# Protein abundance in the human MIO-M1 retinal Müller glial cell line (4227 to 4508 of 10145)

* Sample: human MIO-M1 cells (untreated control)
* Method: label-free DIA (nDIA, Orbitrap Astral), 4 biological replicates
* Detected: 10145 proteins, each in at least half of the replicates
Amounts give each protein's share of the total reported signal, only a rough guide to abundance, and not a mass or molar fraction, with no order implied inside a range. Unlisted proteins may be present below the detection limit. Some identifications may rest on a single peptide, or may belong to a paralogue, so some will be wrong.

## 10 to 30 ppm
gene,description
AAGAB,Alpha- and gamma-adaptin-binding protein p34
ABLIM1,Actin-binding LIM protein 1
ACSS2,"Acetyl-coenzyme A synthetase, cytoplasmic"
ACYP2,Acylphosphatase-2
AGAP3,"Arf-GAP with GTPase, ANK repeat and PH domain-containing protein 3"
AGGF1,Angiogenic factor with G patch and FHA domains 1
AIFM2,Ferroptosis suppressor protein 1
AK4,"Adenylate kinase 4, mitochondrial"
AKTIP,AKT-interacting protein
ALDH1A2,Retinal dehydrogenase 2
AMFR,E3 ubiquitin-protein ligase AMFR
ANAPC5,Anaphase-promoting complex subunit 5
ANKRD28,Serine/threonine-protein phosphatase 6 regulatory ankyrin repeat subunit A
ANKZF1,tRNA endonuclease ANKZF1
AP3M2,AP-3 complex subunit mu-2
AP3S2,AP-3 complex subunit sigma-2
ARB2A,Cotranscriptional regulator ARB2A
ARHGEF11,Rho guanine nucleotide exchange factor 11
ARMC9,LisH domain-containing protein ARMC9
AS3MT,Arsenite methyltransferase
ATL1,Atlastin-1
ATXN3,Ataxin-3
ATXN7L3B,Ataxin-7-like protein 3B
BCKDK,Branched-chain alpha-ketoacid dehydrogenase kinase
BDH1,"D-beta-hydroxybutyrate dehydrogenase, mitochondrial"
BLOC1S3,Biogenesis of lysosome-related organelles complex 1 subunit 3
BUD13,BUD13 homolog
C2CD5,C2 domain-containing protein 5
C8orf82,UPF0598 protein C8orf82
CAND2,Cullin-associated NEDD8-dissociated protein 2
CAPN7,Calpain-7
CARMIL1,F-actin-uncapping protein LRRC16A
CASKIN2,Caskin-2
CASP1,Caspase-1
CBLB,E3 ubiquitin-protein ligase CBL-B
CCDC120,Coiled-coil domain-containing protein 120
CCDC185,Coiled-coil domain-containing protein 185
CCNB2,G2/mitotic-specific cyclin-B2
CDC40,Pre-mRNA-processing factor 17
CEP41,Centrosomal protein of 41 kDa
CEP44,Centrosomal protein of 44 kDa
CERT1,Ceramide transfer protein
CETN1,Centrin-1
CETN2,Centrin-2
CHAF1B,Chromatin assembly factor 1 subunit B
CHPF,Chondroitin sulfate synthase 2
CLCN2,Chloride channel protein 2
CLU,Clusterin
CNOT6,CCR4-NOT transcription complex subunit 6
COL11A1,Collagen alpha-1(XI) chain
COMMD1,COMM domain-containing protein 1
COMMD7,COMM domain-containing protein 7
CPNE2,Copine-2
CPQ,Carboxypeptidase Q
CRTC1,CREB-regulated transcription coactivator 1
CSNK1E,Casein kinase I isoform epsilon
CTCF,Transcriptional repressor CTCF
CTDP1,RNA polymerase II subunit A C-terminal domain phosphatase
CTDSPL2,CTD small phosphatase-like protein 2
CTH,Cystathionine gamma-lyase
CWC27,Spliceosome-associated protein CWC27 homolog
CYP20A1,Cytochrome P450 20A1
DCUN1D5,DCN1-like protein 5
DDX51,ATP-dependent RNA helicase DDX51
DDX60,Probable ATP-dependent RNA helicase DDX60
DGKA,Diacylglycerol kinase alpha
DHX37,Probable ATP-dependent RNA helicase DHX37
DIS3L2,DIS3-like exonuclease 2
DPH1,2-(3-amino-3-carboxypropyl)histidine synthase subunit 1
DPP7,Dipeptidyl peptidase 2
DPY19L1,Protein C-mannosyl-transferase DPY19L1
DVL2,Segment polarity protein dishevelled homolog DVL-2
EBF2,Transcription factor COE2
ECM1,Extracellular matrix protein 1
EDEM3,ER degradation-enhancing alpha-mannosidase-like protein 3
EEF1A2,Elongation factor 1-alpha 2
EFR3A,Protein EFR3 homolog A
EGLN1,Egl nine homolog 1
EHHADH,Peroxisomal bifunctional enzyme
EIF1AD,Probable RNA-binding protein EIF1AD
EIF2D,Eukaryotic translation initiation factor 2D
ELOA,Elongin-A
ELP6,Elongator complex protein 6
EPB41,Protein 4.1
EPN2,Epsin-2
ERCC2,General transcription and DNA repair factor IIH helicase subunit XPD
ERMP1,Endoplasmic reticulum metallopeptidase 1
ETFDH,"Electron transfer flavoprotein-ubiquinone oxidoreductase, mitochondrial"
FARP1,"FERM, ARHGEF and pleckstrin domain-containing protein 1"
FAT1,Protocadherin Fat 1
FBXO3,F-box only protein 3
FMNL3,Formin-like protein 3
FTSJ1,tRNA (cytidine(32)/guanosine(34)-2'-O)-methyltransferase
FUCA2,Plasma alpha-L-fucosidase
GAK,Cyclin-G-associated kinase
GDAP2,Ganglioside-induced differentiation-associated protein 2
GGA1,ADP-ribosylation factor-binding protein GGA1
GGA2,ADP-ribosylation factor-binding protein GGA2
GNB1L,Guanine nucleotide-binding protein subunit beta-like protein 1
GOLGA5,Golgin subfamily A member 5
GPATCH4,G patch domain-containing protein 4
GSTZ1,Maleylacetoacetate isomerase
GTF2H2,General transcription factor IIH subunit 2
GTF2IRD2B,General transcription factor II-I repeat domain-containing protein 2B
GTPBP1,GTP-binding protein 1
GTPBP10,GTP-binding protein 10
H6PD,GDH/6PGL endoplasmic bifunctional protein
HERC2,E3 ubiquitin-protein ligase HERC2
HPF1,Histone PARylation factor 1
HSPA12A,Heat shock 70 kDa protein 12A
IFIT2,Interferon-induced protein with tetratricopeptide repeats 2
IFIT3,Interferon-induced protein with tetratricopeptide repeats 3
IFT74,Intraflagellar transport protein 74 homolog
INTS1,Integrator complex subunit 1
INTS15,Integrator complex subunit 15
INTS5,Integrator complex subunit 5
INTS9,Integrator complex subunit 9
IPO11,Importin-11
IPO13,Importin-13
IRF2BP1,Interferon regulatory factor 2-binding protein 1
ISCA1,"Iron-sulfur cluster assembly 1 homolog, mitochondrial"
ISCU,Iron-sulfur cluster assembly enzyme ISCU
ITGA11,Integrin alpha-11
ITPR1,"Inositol 1,4,5-trisphosphate-gated calcium channel ITPR1"
ITPRID2,Protein ITPRID2
IVNS1ABP,Influenza virus NS1A-binding protein
KCT2,Keratinocyte-associated transmembrane protein 2
KEAP1,Kelch-like ECH-associated protein 1
KIF15,Kinesin-like protein KIF15
KIF1B,Kinesin-like protein KIF1B
LAMB2,Laminin subunit beta-2
LDLR,Low-density lipoprotein receptor
LIMD1,LIM domain-containing protein 1
LINGO3,Leucine-rich repeat and immunoglobulin-like domain-containing nogo receptor-interacting protein 3
LIX1L,LIX1-like protein
LRRC41,Leucine-rich repeat-containing protein 41
LRRC8A,Volume-regulated anion channel subunit LRRC8A
LRSAM1,E3 ubiquitin-protein ligase LRSAM1
MAGOH,Protein mago nashi homolog
MAP2K6,Dual specificity mitogen-activated protein kinase kinase 6
MAP4K5,Mitogen-activated protein kinase kinase kinase kinase 5
MEA1,Male-enhanced antigen 1
MED13L,Mediator of RNA polymerase II transcription subunit 13-like
MED16,Mediator of RNA polymerase II transcription subunit 16
MED17,Mediator of RNA polymerase II transcription subunit 17
MEN1,Menin
METTL16,RNA N(6)-adenosine-methyltransferase METTL16
MFSD1,Lysosomal dipeptide transporter MFSD1
MGAT2,"Alpha-1,6-mannosyl-glycoprotein 2-beta-N-acetylglucosaminyltransferase"
MLLT1,Protein ENL
MOB1A,MOB kinase activator 1A
MOB3B,MOB kinase activator 3B
MT-ND4,NADH-ubiquinone oxidoreductase chain 4
MT-ND5,NADH-ubiquinone oxidoreductase chain 5
MTIF2,"Translation initiation factor IF-2, mitochondrial"
MTM1,Myotubularin
NCOR2,Nuclear receptor corepressor 2
NDUFA6,NADH dehydrogenase [ubiquinone] 1 alpha subcomplex subunit 6
NDUFAF7,"Protein arginine methyltransferase NDUFAF7, mitochondrial"
NFASC,Neurofascin
NOL10,Nucleolar protein 10
NOP9,Nucleolar protein 9
NOTCH2,Neurogenic locus notch homolog protein 2
NR2C2AP,Nuclear receptor 2C2-associated protein
NRCAM,Neuronal cell adhesion molecule
NRF1,Nuclear respiratory factor 1
NSMCE4A,Non-structural maintenance of chromosomes element 4 homolog A
OARD1,ADP-ribose glycohydrolase OARD1
OBSL1,Obscurin-like protein 1
ORC3,Origin recognition complex subunit 3
OTUD7B,OTU domain-containing protein 7B
OTULIN,Ubiquitin thioesterase otulin
OVOL2,Transcription factor Ovo-like 2
PANK4,4'-phosphopantetheine phosphatase
PARD3,Partitioning defective 3 homolog
PCNT,Pericentrin
PCYOX1L,Prenylcysteine oxidase 1-like
PDE4DIP,Myomegalin
PDE6D,"Retinal rod rhodopsin-sensitive cGMP 3',5'-cyclic phosphodiesterase subunit delta"
PDPK2P,Putative 3-phosphoinositide-dependent protein kinase 2
PDXP,Chronophin
PFKFB2,"6-phosphofructo-2-kinase/fructose-2,6-bisphosphatase 2"
PIP4K2B,Phosphatidylinositol 5-phosphate 4-kinase type-2 beta
PIP4P1,"Type 1 phosphatidylinositol 4,5-bisphosphate 4-phosphatase"
PMM1,Phosphomannomutase 1
POLR1B,DNA-directed RNA polymerase I subunit RPA2
PPOX,Protoporphyrinogen oxidase
PREPL,Prolyl endopeptidase-like
PRXL2B,Prostamide/prostaglandin F synthase
PTGFRN,Prostaglandin F2 receptor negative regulator
PTPN2,Tyrosine-protein phosphatase non-receptor type 2
RAB11FIP5,Rab11 family-interacting protein 5
RAB27B,Ras-related protein Rab-27B
RABAC1,Prenylated Rab acceptor protein 1
RALBP1,RalA-binding protein 1
RBCK1,RanBP-type and C3HC4-type zinc finger-containing protein 1
RBM15B,Putative RNA-binding protein 15B
RBM33,RNA-binding protein 33
RDH13,Retinol dehydrogenase 13
RIMOC1,RAB7A-interacting MON1-CCZ1 complex subunit 1
RNASEH2B,Ribonuclease H2 subunit B
RNF126,E3 ubiquitin-protein ligase RNF126
RNF181,E3 ubiquitin-protein ligase RNF181
RNF185,E3 ubiquitin-protein ligase RNF185
RPP40,Ribonuclease P protein subunit p40
SAP30,Histone deacetylase complex subunit SAP30
SCAF8,SR-related and CTD-associated factor 8
SCARB1,Scavenger receptor class B member 1
SCFD2,Sec1 family domain-containing protein 2
SCLY,Selenocysteine lyase
SELENBP1,Methanethiol oxidase
SELENOH,Selenoprotein H
SEPTIN6,Septin-6
SETD3,Actin-histidine N-methyltransferase
SIL1,Nucleotide exchange factor SIL1
SIPA1L3,Signal-induced proliferation-associated 1-like protein 3
SLC25A19,Mitochondrial thiamine pyrophosphate carrier
SLC35A2,UDP-galactose translocator
SLFN11,Schlafen family member 11
SLIT2,Slit homolog 2 protein
SMAD4,Mothers against decapentaplegic homolog 4
SMAP1,Stromal membrane-associated protein 1
SMC6,Structural maintenance of chromosomes protein 6
SNRNP27,U4/U6.U5 small nuclear ribonucleoprotein 27 kDa protein
SORT1,Sortilin
SP100,Nuclear autoantigen Sp-100
SPRYD7,SPRY domain-containing protein 7
SSU72,RNA polymerase II subunit A C-terminal domain phosphatase SSU72
STARD3NL,STARD3 N-terminal-like protein
SUDS3,Sin3 histone deacetylase corepressor complex component SDS3
SUGP1,SURP and G-patch domain-containing protein 1
SULF1,Extracellular sulfatase Sulf-1
SURF2,Surfeit locus protein 2
SVIL,Supervillin
SYNE2,Nesprin-2
SYNJ2BP,Synaptojanin-2-binding protein
TACC2,Transforming acidic coiled-coil-containing protein 2
TAF9,Transcription initiation factor TFIID subunit 9
TAOK3,Serine/threonine-protein kinase TAO3
TASOR,Protein TASOR
TBCEL,Tubulin-specific chaperone cofactor E-like protein
TBP,TATA-box-binding protein
TCP11L1,T-complex protein 11-like protein 1
TFB1M,"Dimethyladenosine transferase 1, mitochondrial"
THAP11,THAP domain-containing protein 11
TIMM10,Mitochondrial import inner membrane translocase subunit Tim10
TIMM9,Mitochondrial import inner membrane translocase subunit Tim9
TM9SF1,Transmembrane 9 superfamily member 1
TMED3,Transmembrane emp24 domain-containing protein 3
TMEM209,Transmembrane protein 209
TMEM70,"Transmembrane protein 70, mitochondrial"
TNRC18,Trinucleotide repeat-containing gene 18 protein
TOM1,Target of Myb1 membrane trafficking protein
TRANK1,TPR and ankyrin repeat-containing protein 1
TRIM22,E3 ubiquitin-protein ligase TRIM22
TRIM33,E3 ubiquitin-protein ligase TRIM33
TRMT11,tRNA (guanine(10)-N(2))-methyltransferase TRMT11
TSC2,Tuberin
TTI2,TELO2-interacting protein 2
TXNDC15,Thioredoxin domain-containing protein 15
UBAC2,Ubiquitin-associated domain-containing protein 2
UBE2G2,Ubiquitin-conjugating enzyme E2 G2
UEVLD,Ubiquitin-conjugating enzyme E2 variant 3
URB1,Nucleolar pre-ribosomal-associated protein 1
URI1,Unconventional prefoldin RPB5 interactor 1
USP13,Ubiquitin carboxyl-terminal hydrolase 13
VAMP2,Vesicle-associated membrane protein 2
VPS13D,Intermembrane lipid transfer protein VPS13D
VPS37A,Vacuolar protein sorting-associated protein 37A
VPS50,Syndetin
VTI1B,Vesicle transport through interaction with t-SNAREs homolog 1B
WDR45B,WD repeat domain phosphoinositide-interacting protein 3
WDR46,WD repeat-containing protein 46
WDR6,tRNA (34-2'-O)-methyltransferase regulator WDR6
WRNIP1,ATPase WRNIP1
XPNPEP3,Xaa-Pro aminopeptidase 3
YIPF4,Protein YIPF4
ZC3H18,Zinc finger CCCH domain-containing protein 18
ZCCHC9,Zinc finger CCHC domain-containing protein 9
ZFYVE19,Abscission/NoCut checkpoint regulator
ZNF346,Zinc finger protein 346
ZNF592,Zinc finger protein 592